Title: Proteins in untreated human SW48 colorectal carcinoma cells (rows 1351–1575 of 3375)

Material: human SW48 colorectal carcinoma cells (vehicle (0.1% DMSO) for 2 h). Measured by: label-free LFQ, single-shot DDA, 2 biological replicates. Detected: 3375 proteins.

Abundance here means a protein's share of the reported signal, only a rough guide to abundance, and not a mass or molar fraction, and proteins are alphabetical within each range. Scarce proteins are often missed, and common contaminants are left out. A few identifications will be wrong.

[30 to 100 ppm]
ATP-binding cassette sub-family D member 3 (ABCD3) [P28288]; ATP-binding cassette sub-family F member 1 (ABCF1) [Q8NE71]; Short-chain specific acyl-CoA dehydrogenase, mitochondrial (ACADS) [P16219]; Short/branched chain specific acyl-CoA dehydrogenase, mitochondrial (ACADSB) [P45954]; Adipose-secreted signaling protein (ADISSP) [Q9GZN8]; Glycogen debranching enzyme (AGL) [P35573]; GTP:AMP phosphotransferase AK3, mitochondrial (AK3) [Q9UIJ7]; Aldehyde dehydrogenase family 16 member A1 (ALDH16A1) [Q8IZ83]; Aldehyde dehydrogenase family 3 member A2 (ALDH3A2) [P51648]; AP-1 complex subunit mu-2 (AP1M2) [Q9Y6Q5]; AP-3 complex subunit delta-1 (AP3D1) [O14617]; Adipocyte plasma membrane-associated protein (APMAP) [Q9HDC9]; ADP-ribosylation factor 5 (ARF5) [P84085]; Arfaptin-1 (ARFIP1) [P53367]; Rho guanine nucleotide exchange factor 16 (ARHGEF16) [Q5VV41]; Argininosuccinate synthase (ASS1) [P00966]; Sodium/potassium-transporting ATPase subunit beta-3 (ATP1B3) [P54709]; ATP synthase F(0) complex subunit g, mitochondrial (ATP5MG) [O75964]; V-type proton ATPase subunit E 1 (ATP6V1E1/ATP6V1E2) [P36543].
Ataxin-10 (ATXN10) [Q9UBB4]; Pre-mRNA-splicing factor SPF27 (BCAS2) [O75934]; BRCA2 and CDKN1A-interacting protein (BCCIP) [Q9P287]; Ribosome biogenesis protein BMS1 homolog (BMS1) [Q14692]; Transcription factor BTF3 homolog 4 (BTF3L4) [Q96K17]; Bystin (BYSL) [Q13895]; Calcium-binding protein 39 (CAB39) [Q9Y376]; Histone-arginine methyltransferase CARM1 (CARM1) [Q86X55]; Copper chaperone for superoxide dismutase (CCS) [O14618]; CD44 antigen (CD44) [P16070]; CD99 antigen (CD99) [P14209]; CUB domain-containing protein 1 (CDCP1) [Q9H5V8]; Cyclin-dependent kinase 11B (CDK11B/CDK11A) [P21127]; CDK5 regulatory subunit-associated protein 3 (CDK5RAP3) [Q96JB5]; Charged multivesicular body protein 2b (CHMP2B) [Q9UQN3]; Probable cytosolic iron-sulfur protein assembly protein CIAO1 (CIAO1) [O76071]; CCR4-NOT transcription complex subunit 1 (CNOT1) [A5YKK6]; Cytochrome c oxidase assembly factor 7 (COA7) [Q96BR5]; Bifunctional coenzyme A synthase (COASY) [Q13057].
Procollagen galactosyltransferase 1 (COLGALT1) [Q8NBJ5]; Copine-1 (CPNE1) [Q99829]; Crk-like protein (CRKL) [P46109]; Tyrosine-protein kinase CSK (CSK) [P41240]; Casein kinase II subunit alpha' (CSNK2A2) [P19784]; Lysosomal protective protein (CTSA) [P10619]; Cullin-3 (CUL3) [Q13618]; Cytochrome b5 (CYB5A) [P00167]; Cytochrome b5 type B (CYB5B) [O43169]; Cytochrome c (CYCS) [P99999]; CYFIP-related Rac1 interactor B (CYRIB) [Q9NUQ9]; L-xylulose reductase (DCXR) [Q7Z4W1]; ATP-dependent RNA helicase DDX54 (DDX54) [Q8TDD1]; Dihydrofolate reductase (DHFR) [P00374]; DnaJ homolog subfamily A member 2 (DNAJA2) [O60884]; DnaJ homolog subfamily C member 2 (DNAJC2) [Q99543]; Aspartyl aminopeptidase (DNPEP) [Q9ULA0]; Deoxynucleotidyltransferase terminal-interacting protein 2 (DNTTIP2) [Q5QJE6]; Developmentally-regulated GTP-binding protein 1 (DRG1) [Q9Y295].
Thymidylate kinase (DTYMK) [P23919]; Interferon-induced, double-stranded RNA-activated protein kinase (EIF2AK2) [P19525]; Elongator complex protein 1 (ELP1) [O95163]; Protein enabled homolog (ENAH) [Q8N8S7]; Alpha-endosulfine (ENSA) [O43768]; Extended synaptotagmin-1 (ESYT1) [Q9BSJ8]; Exosome complex component RRP41 (EXOSC4) [Q9NPD3]; Exosome complex component RRP42 (EXOSC7) [Q15024]; Protein FAM136A (FAM136A) [Q96C01]; Protocadherin Fat 1 (FAT1) [Q14517]; Fermitin family homolog 1 (FERMT1) [Q9BQL6]; Peptidyl-prolyl cis-trans isomerase FKBP10 (FKBP10) [Q96AY3]; GTPase-activating protein and VPS9 domain-containing protein 1 (GAPVD1) [Q14C86]; Transcriptional repressor p66-alpha (GATAD2A) [Q86YP4]; Glutamine amidotransferase-like class 1 domain-containing protein 3, mitochondrial (GATD3) [P0DPI2]; GDP-L-fucose synthase (GFUS) [Q13630]; Guanine nucleotide-binding protein G(i) subunit alpha-1 (GNAI1) [P63096]; Guanine nucleotide-binding protein G(s) subunit alpha isoforms short (GNAS) [P63092]; Guanine nucleotide-binding protein G(I)/G(S)/G(O) subunit gamma-10 (GNG10/DNAJC25) [P50151].
N-acetylglucosamine-6-sulfatase (GNS) [P15586]; Gephyrin (GPHN) [Q9NQX3]; COP9 signalosome complex subunit 1 (GPS1) [Q13098]; Glutathione peroxidase 1 (GPX1) [P07203]; Glutamate-rich WD repeat-containing protein 1 (GRWD1) [Q9BQ67]; GTP-binding protein 4 (GTPBP4) [Q9BZE4]; 5'-deoxynucleotidase HDDC2 (HDDC2) [Q7Z4H3]; Hepatoma-derived growth factor-related protein 2 (HDGFL2) [Q7Z4V5]; HEAT repeat-containing protein 1 (HEATR1) [Q9H583]; Heme-binding protein 2 (HEBP2) [Q9Y5Z4]; Beta-hexosaminidase subunit alpha (HEXA) [P06865]; Protein Hook homolog 1 (HOOK1) [Q9UJC3]; Hydroxysteroid dehydrogenase-like protein 2 (HSDL2) [Q6YN16]; 17S U2 SnRNP complex component HTATSF1 (HTATSF1) [O43719]; Protein Red (IK) [Q13123]; Immunity-related GTPase family Q protein (IRGQ) [Q8WZA9]; Isochorismatase domain-containing protein 1 (ISOC1) [Q96CN7]; Lysine-specific histone demethylase 1A (KDM1A) [O60341]; Kinesin-like protein KIFC1 (KIFC1) [Q9BW19].
Importin subunit alpha-5 (KPNA1) [P52294]; Laminin subunit beta-3 (LAMB3) [Q13751]; LIM and senescent cell antigen-like-containing domain protein 1 (LIMS1) [P48059]; LLGL scribble cell polarity complex component 2 (LLGL2) [Q6P1M3]; Low-density lipoprotein receptor-related protein 8 (LRP8) [Q14114]; Protein LSM14 homolog A (LSM14A) [Q8ND56]; U6 snRNA-associated Sm-like protein LSm2 (LSM2) [Q9Y333]; U6 snRNA-associated Sm-like protein LSm8 (LSM8) [O95777]; Cell growth-regulating nucleolar protein (LYAR) [Q9NX58]; Acyl-protein thioesterase 1 (LYPLA1) [O75608]; Acyl-protein thioesterase 2 (LYPLA2) [O95372]; Amine oxidase [flavin-containing] B (MAOB) [P27338]; Dual specificity mitogen-activated protein kinase kinase 2 (MAP2K2) [P36507]; Dual specificity mitogen-activated protein kinase kinase 3 (MAP2K3) [P46734]; Glutathione S-transferase 3, mitochondrial (MGST3) [O14880]; Mitochondrial intermediate peptidase (MIPEP) [Q99797]; Malectin (MLEC) [Q14165]; Helicase MOV-10 (MOV10) [Q9HCE1]; U3 small nucleolar ribonucleoprotein protein MPP10 (MPHOSPH10) [O00566].
Myosin phosphatase Rho-interacting protein (MPRIP) [Q6WCQ1]; Large ribosomal subunit protein uL3m (MRPL3) [P09001]; DNA mismatch repair protein Msh6 (MSH6) [P52701]; Protein LYRIC (MTDH) [Q86UE4]; MYG1 exonuclease (MYG1) [Q9HB07]; Cytochrome c oxidase subunit NDUFA4 (NDUFA4) [O00483]; NADH dehydrogenase [ubiquinone] iron-sulfur protein 2, mitochondrial (NDUFS2) [O75306]; Protein NipSnap homolog 1 (NIPSNAP1) [Q9BPW8]; Nucleolar protein 6 (NOL6) [Q9H6R4]; BOS complex subunit NOMO2 (NOMO2/NOMO3) [Q5JPE7]; Probable aminopeptidase NPEPL1 (NPEPL1) [Q8NDH3]; Nucleoplasmin-3 (NPM3) [O75607]; Nucleobindin-2 (NUCB2) [P80303]; FMR1-interacting protein NUFIP2 (NUFIP2) [Q7Z417]; Nuclear pore complex protein Nup133 (NUP133) [Q8WUM0]; Nuclear pore complex protein Nup153 (NUP153) [P49790]; Nuclear pore complex protein Nup214 (NUP214) [P35658]; Nuclear pore complex protein Nup85 (NUP85) [Q9BW27]; Succinyl-CoA:3-ketoacid coenzyme A transferase 1, mitochondrial (OXCT1) [P55809].
Protein kinase C and casein kinase substrate in neurons protein 2 (PACSIN2) [Q9UNF0]; Lymphokine-activated killer T-cell-originated protein kinase (PBK) [Q96KB5]; Pericentriolar material 1 protein (PCM1) [Q15154]; Choline-phosphate cytidylyltransferase A (PCYT1A) [P49585]; Protein RRP5 homolog (PDCD11) [Q14690]; Proline-, glutamic acid- and leucine-rich protein 1 (PELP1) [Q8IZL8]; Prefoldin subunit 1 (PFDN1) [O60925]; Prefoldin subunit 5 (PFDN5) [Q99471]; Prefoldin subunit 6 (PFDN6) [O15212]; 14 kDa phosphohistidine phosphatase (PHPT1) [Q9NRX4]; PITH domain-containing protein 1 (PITHD1) [Q9GZP4]; Plakophilin-2 (PKP2) [Q99959]; Pyridoxal phosphate homeostasis protein (PLPBP) [O94903]; Pleiotropic regulator 1 (PLRG1) [O43660]; Plastin-1 (PLS1) [Q14651]; Protein POF1B (POF1B) [Q8WVV4]; DNA-directed RNA polymerase II subunit RPB1 (POLR2A) [P24928]; NADPH--cytochrome P450 reductase (POR) [P16435]; Peptidyl-prolyl cis-trans isomerase E (PPIE) [Q9UNP9].
Peptidyl-prolyl cis-trans isomerase-like 3 (PPIL3) [Q9H2H8]; Serine/threonine-protein phosphatase PP1-gamma catalytic subunit (PPP1CC) [P36873]; Serine/threonine-protein phosphatase 4 catalytic subunit (PPP4C) [P60510]; Polyglutamine-binding protein 1 (PQBP1) [O60828]; Lysosomal Pro-X carboxypeptidase (PRCP) [P42785]; Ribose-phosphate pyrophosphokinase 1 (PRPS1) [P60891]; Phosphoribosyl pyrophosphate synthase-associated protein 1 (PRPSAP1) [Q14558]; Protein PRRC1 (PRRC1) [Q96M27]; 26S proteasome non-ATPase regulatory subunit 10 (PSMD10) [O75832]; Polypyrimidine tract-binding protein 3 (PTBP3) [O95758]; Dihydropteridine reductase (QDPR) [P09417]; Queuosine 5'-phosphate N-glycosylase/hydrolase (QNG1) [Q5T6V5]; Ras-related protein Rab-10 (RAB10) [P61026]; Ras-related protein Rab-35 (RAB35) [Q15286]; Double-strand-break repair protein rad21 homolog (RAD21) [O60216]; Ras-related protein Ral-B (RALB) [P11234]; Rap1 GTPase-GDP dissociation stimulator 1 (RAP1GDS1) [P52306]; Replication factor C subunit 5 (RFC5) [P40937]; Ribonuclease T2 (RNASET2) [O00584].
RNA-binding protein RO60 (RO60) [P10155]; Rho-associated protein kinase 2 (ROCK2) [O75116]; Regulation of nuclear pre-mRNA domain-containing protein 1B (RPRD1B) [Q9NQG5]; Ribonucleoside-diphosphate reductase subunit M2 (RRM2) [P31350]; Ribosome biogenesis regulatory protein homolog (RRS1) [Q15050]; Serine--tRNA ligase, mitochondrial (SARS2) [Q9NP81]; Secretory carrier-associated membrane protein 2 (SCAMP2) [O15127]; Secretory carrier-associated membrane protein 3 (SCAMP3) [O14828]; Syntenin-1 (SDCBP) [O00560]; Succinate dehydrogenase [ubiquinone] iron-sulfur subunit, mitochondrial (SDHB) [P21912]; Protein transport protein Sec31A (SEC31A) [O94979]; Selenide, water dikinase 1 (SEPHS1) [P49903]; Septin-8 (SEPTIN8) [Q92599]; Splicing factor 3A subunit 2 (SF3A2) [Q15428]; Splicing factor 3B subunit 4 (SF3B4) [Q15427]; Survival of motor neuron-related-splicing factor 30 (SMNDC1) [O75940]; Synaptosomal-associated protein 29 (SNAP29) [O95721]; SNW domain-containing protein 1 (SNW1) [Q13573]; Sorting nexin-12 (SNX12) [Q9UMY4].
Sorting nexin-5 (SNX5) [Q9Y5X3]; C-Jun-amino-terminal kinase-interacting protein 4 (SPAG9) [O60271]; Spermidine synthase (SRM) [P19623]; Serine/arginine-rich splicing factor 10 (SRSF10) [O75494]; Translocon-associated protein subunit alpha (SSR1) [P43307]; Serine/threonine-protein kinase 26 (STK26) [Q9P289]; Dolichyl-diphosphooligosaccharide--protein glycosyltransferase subunit STT3B (STT3B) [Q8TCJ2]; Inactive C-alpha-formylglycine-generating enzyme 2 (SUMF2) [Q8NBJ7]; Synaptogyrin-2 (SYNGR2) [O43760]; Synaptophysin-like protein 1 (SYPL1) [Q16563]; Protein TANC1 (TANC1) [Q9C0D5]; Tubulin-specific chaperone D (TBCD) [Q9BTW9]; Mitochondrial import inner membrane translocase subunit Tim13 (TIMM13) [Q9Y5L4]; Transmembrane 9 superfamily member 3 (TM9SF3) [Q9HD45]; Transmembrane emp24 domain-containing protein 2 (TMED2) [Q15363]; Transportin-3 (TNPO3) [Q9Y5L0]; Transformer-2 protein homolog alpha (TRA2A) [Q13595]; tRNA methyltransferase 10 homolog C (TRMT10C) [Q7L0Y3]; Translin-associated protein X (TSNAX) [Q99598].
Tetratricopeptide repeat protein 1 (TTC1) [Q99614]; Thioredoxin, mitochondrial (TXN2) [Q99757]; Thioredoxin domain-containing protein 12 (TXNDC12) [O95881]; NEDD8-activating enzyme E1 catalytic subunit (UBA3) [Q8TBC4]; Ubiquitin-fold modifier-conjugating enzyme 1 (UFC1) [Q9Y3C8]; Ubiquitin-fold modifier 1 (UFM1) [P61960]; Ubiquitin carboxyl-terminal hydrolase 39 (USP39) [Q53GS9]; Vesicle-associated membrane protein 3 (VAMP3) [Q15836]; Vesicle-associated membrane protein 8 (VAMP8) [Q9BV40]; Prefoldin subunit 3 (VBP1) [P61758]; Vacuolar protein sorting-associated protein 4B (VPS4B) [O75351]; Serine/threonine-protein kinase VRK1 (VRK1) [Q99986]; WD repeat and HMG-box DNA-binding protein 1 (WDHD1) [O75717]; WD repeat-containing protein 18 (WDR18) [Q9BV38]; Methylosome protein WDR77 (WDR77) [Q9BQA1]; Transcriptional coactivator YAP1 (YAP1) [P46937].